# Apolipoprotein M (APOM), Homo sapiens [O95445]

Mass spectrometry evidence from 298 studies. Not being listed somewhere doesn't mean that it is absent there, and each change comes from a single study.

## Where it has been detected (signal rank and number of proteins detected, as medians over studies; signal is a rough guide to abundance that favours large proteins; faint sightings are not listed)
• IVF culture medium	#29 of 88 (1 study)
• follicular fluid	#120 of 980 (1 study)
• aortic valve	#300 of 3800 (1 study)
• mural thrombus	#210 of 1700 (1 study)
• blood serum	#92 of 320 (33 studies, middle half 87 to 120)
• blood plasma	#91 of 320 (74 studies, middle half 78 to 120)
• synovial fluid	#110 of 400 (2 studies, 81 to 150)
• dermal interstitial fluid	#140 of 480 (1 study)
• drain fluid	#260 of 1500 (1 study)
• blood	#210 of 950 (3 studies, 110 to 690)
• surgical drain fluid	#300 of 1700 (1 study)
• exhaled breath condensate (Homo sapiens with Mycobacterium tuberculosis)	#130 of 240 (1 study)
• wound fluid	#230 of 750 (1 study)
• blood plasma (Homo sapiens with Severe acute respiratory syndrome coronavirus 2)	#150 of 290 (1 study)
• exhaled breath condensate	#150 of 270 (1 study)
• femoral artery	#550 of 3600 (1 study)
• carotid atherosclerotic plaque	#510 of 3000 (2 studies, 110 to 920)
• ocular surface	#370 of 1600 (1 study)
• mitral valve	#540 of 3000 (1 study)
• skull bone marrow	#690 of 4300 (1 study)
• cerebrospinal fluid	#310 of 840 (22 studies, middle half 240 to 460)
• urine	#420 of 1500 (7 studies, 240 to 960)
• vitreous humor	#330 of 560 (3 studies, 300 to 390)
• aqueous humor	#400 of 780 (5 studies, 260 to 430)
• lung	#1300 of 7300 (4 studies, 1000 to 4900)
• thrombus	#720 of 2300 (1 study)
• bile	#680 of 2000 (2 studies, 630 to 730)
• inner annulus fibrosus	#480 of 970 (1 study)
• amniotic fluid	#660 of 1700 (2 studies, 370 to 950)
• gingival crevicular fluid	#500 of 880 (1 study)
• skull	#1100 of 4200 (2 studies, 560 to 1700)
• sonicate fluid	#760 of 1900 (2 studies, 380 to 1100)
• liver spheroids	#1100 of 3700 (2 studies, 880 to 1400)
• nasal secretions	#700 of 1400 (1 study)
• liver metastasis	#1700 of 7000 (1 study)
• bronchoalveolar lavage fluid	#960 of 2000 (3 studies, 880 to 1300)
• uterine fluid	#1100 of 2400 (1 study)
• synovial membrane	#1800 of 7000 (1 study)
• subcutaneous adipose tissue	#1200 of 3100 (4 studies, 550 to 1500)
• hepatocyte spheroids	#1300 of 3200 (3 studies, 970 to 1600)
• seminal vesicle	#1000 of 1800 (1 study)
• pelvis bone marrow	#1800 of 5500 (1 study)
• kidney	#1500 of 3700 (2 studies, 890 to 2100)
• breast	#1800 of 5000 (2 studies, 1700 to 1900)
• lymph node perfusate	#990 of 1500 (1 study)
• skin	#1700 of 4300 (4 studies, 800 to 2500)
• peripheral blood AML blasts	#1900 of 5500 (1 study)
• outer annulus fibrosus	#1000 of 1500 (1 study)
• carotid artery	#1300 of 2200 (1 study)
• meninges	#1600 of 3100 (1 study)
• ovarian tumor	#2700 of 7700 (2 studies, 2400 to 2900)
• tear fluid	#1700 of 3100 (3 studies, 1400 to 2100)
• infrarenal aorta	#1500 of 2300 (1 study)
• visceral adipose tissue	#1500 of 2500 (1 study)
• adrenal gland	#2600 of 6900 (2 studies, 1800 to 3400)
• pancreatic stroma	#2300 of 5300 (1 study)
• pelvis	#2300 of 5400 (1 study)
• pancreatic tumor	#2900 of 8200 (2 studies, 2400 to 3500)
• vertebra bone marrow	#2400 of 5400 (1 study)
• thoracic aorta	#2700 of 6800 (1 study)
• urinary bladder	#2200 of 4600 (1 study)
• peripheral blood leukemia cells	#2500 of 5600 (3 studies, 2000 to 3300)
• naive T cells	#2500 of 5400 (1 study)
• colorectal tumor	#3000 of 8000 (2 studies, 3000 to 3100)
• anus	#1700 of 2600 (1 study)
• liver	#2500 of 5100 (9 studies, middle half 2200 to 2800)
• melanoma tumor	#1800 of 2700 (1 study)
• left ventricle	#2400 of 4700 (2 studies, 1700 to 3200)
• right atrium	#2600 of 5200 (2 studies, 2600 to 2700)
• kidney tubules	#2600 of 5000 (1 study)
• placental villi	#2100 of 3200 (1 study)
• AML blasts	#2800 of 5000 (1 study)
• vertebra	#3000 of 5700 (1 study)
• left atrium	#2900 of 5300 (1 study)
• craniopharyngioma	#2900 of 5300 (1 study)
• primary hepatocytes	#3000 of 5400 (2 studies, 2900 to 3100)
• melanoma	#3300 of 6100 (2 studies, 2100 to 4400)
• hepatocytes	#2900 of 4500 (1 study)
• pleura	#3200 of 5500 (1 study)
• head and neck squamous cell carcinoma tumor	#4200 of 9200 (1 study)
• lung tumor	#3700 of 6800 (2 studies, 3500 to 3900)
• heart	#2900 of 4200 (1 study)
• exocrine pancreas parenchyma	#3600 of 5900 (1 study)
• esophagus	#3700 of 5900 (2 studies, 3400 to 4100)
• kidney tubulointerstitium	#4000 of 6800 (1 study)
• anterior lens capsule	#3800 of 5500 (1 study)
• pancreatic neuroendocrine neoplasm	#4700 of 7000 (1 study)

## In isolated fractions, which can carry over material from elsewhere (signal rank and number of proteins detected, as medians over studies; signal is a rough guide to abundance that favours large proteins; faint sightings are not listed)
• blood plasma, HDL	#16 of 200 (1 study)
• blood serum, pH 3 detergent phase fraction	#19 of 140 (1 study)
• blood plasma, depleted of abundant proteins	#88 of 650 (25 studies, middle half 60 to 110)
• blood serum, extracellular vesicles	#90 of 580 (2 studies, 79 to 100)
• blood serum, depleted of abundant proteins	#86 of 510 (12 studies, middle half 62 to 94)
• blood serum, extracellular vesicles (Homo sapiens with Mycobacterium tuberculosis)	#87 of 390 (1 study)
• blood plasma, extracellular vesicles	#140 of 780 (8 studies, middle half 92 to 210)
• ascites, extracellular vesicles	#200 of 1600 (2 studies, 200 to 210)
• ascites, soluble fraction	#110 of 380 (1 study)
• blood plasma, perchloric acid-soluble fraction	#160 of 660 (1 study)
• retina, extracellular vesicles	#280 of 1300 (1 study)
• cerebrospinal fluid, bead-enriched fraction	#330 of 1500 (1 study)
• amniotic fluid, extracellular vesicles	#540 of 3400 (3 studies, 480 to 690)

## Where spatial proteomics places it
• cytosol (UniProt gives secreted)	NCI-H1568 cells, NCI-H1975 cells
• nucleus (UniProt gives secreted)	SGBS adipocytes
• plasma membrane	SGBS preadipocytes

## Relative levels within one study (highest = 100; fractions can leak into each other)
• stromal vascular fraction 100, white adipose tissue 44, adipocytes 18

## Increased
• myelomeningocele vs healthy fetuses, in amniotic fluid supernatant from human fetal pregnancies: 1.6x (n=18)
• MIS-C fully recovered vs MIS-C acute stage, in blood plasma of children: 2.9x (n=8)
• 3 months after liposomal amphotericin B treatment vs active disease before treatment, in plasma-derived extracellular vesicles from patients with visceral leishmaniasis: 2.2x (n=3, technical repeats)
• 0.1% blood spike-in vs no blood, in cerebrospinal fluid from human donors: 1.8x (n=4)
• 1% blood spike-in vs no blood, in cerebrospinal fluid from human donors: 4x (n=4)
• subarachnoid hemorrhage vs control, in cerebrospinal fluid from human patients: 4x (n=4)
• aneurysm tissue without thrombus vs control aorta, in infrarenal abdominal aorta tissue from human adults: 4.5x (n=5)
• 2 days after wounding vs 1 day after wounding, in full-thickness skin biopsies from leg wounds of healthy older adults: 1.7x (n=14)
• 7 days after wounding vs 1 day after wounding, in full-thickness skin biopsies from leg wounds of healthy older adults: 1.6x (n=14)
• CKD stage 5 vs healthy controls, in urine of adult people: 3.1x (n=6)
• CKD stage 5 vs CKD stage 1, in urine of adult people: 2.9x (n=9)
• reconditioning with whole blood vs decellularized, in tissue-engineered human veins: 2.6x (n=15)

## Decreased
• adrenocortical tumour vs normal adrenal tissue, in adrenal gland tissue from children: 2.5x (n=32)
• biliary atresia vs healthy controls, in blood plasma of infants: 1.6x (n=9)
• COVID-19 pneumonia vs healthy donors, in Top14 abundant-protein-depleted blood plasma from adult humans: 1.6x (n=10)
• MIS-C acute stage vs febrile viral infection, in blood plasma of children: 2.2x (n=16)
• 7 days storage vs immediate processing, citrate tube, in large extracellular vesicles isolated from blood plasma of healthy adults: 4.2x (n=3)
• COVID-19 patients vs healthy controls, in high-abundance-protein-depleted serum from adult humans: 1.3x (n=7)
• end of surgery vs before surgery, in serum of patients undergoing elective major surgery: 1.7x (n=20)
• activated TB vs controls, in serum extracellular vesicles from healthy adult volunteers in a TB risk study: 1.6x (n=16)
• tuberculosis at diagnosis vs controls, in extracellular vesicles isolated from human serum: 1.6x (n=16)
• ARDS vs healthy controls, in serum from human adults: 2.3x (n=5)
• ventilator-associated pneumonia vs healthy controls, in serum from human adults: 1.6x (n=4)
• triple-negative breast tumor vs matched adjacent non-tumor tissue, in surgically resected breast tissue from patients with triple-negative breast cancer: 4.2x (n=9)
• serum-free substitute vs fetal bovine serum at seeding, 1 week culture, in 3D spheroids of primary human hepatocytes: 2x (n=4)
• lung tumor vs normal tumor-adjacent tissue, in lung tissue of non-small cell lung cancer patients: 1.8x (n=25)

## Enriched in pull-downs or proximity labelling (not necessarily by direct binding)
• OxPAPC liposome pull-down vs PAPC liposome pull-down, SDS eluate, in streptavidin-bead pull-downs from pooled human blood plasma: 2.8x (n=3)

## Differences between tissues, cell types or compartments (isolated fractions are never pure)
• primary adipocytes vs stromal vascular fraction, in Homo sapiens: 5.7x lower (n=7)
• EV-rich SEC fraction vs bulk protein SEC fraction, in Homo sapiens ascites: 2.1x lower (n=12)
• dermal interstitial fluid vs blood plasma, in Homo sapiens: 2.6x lower (n=5)
• whole adipose tissue vs stromal vascular fraction, in Homo sapiens: 2.3x lower (n=7)